**PI O-16:0_22:4**

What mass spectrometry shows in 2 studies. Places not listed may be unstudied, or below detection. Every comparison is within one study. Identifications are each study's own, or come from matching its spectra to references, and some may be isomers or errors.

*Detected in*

  MIA PaCa-2 cells (Homo sapiens) [1 study]
  bone marrow-derived macrophages (Mus musculus) [1 study]

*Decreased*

  bone marrow-derived macrophages from mice; LPS plus IFNγ vs untreated: 3.8-fold (n=4)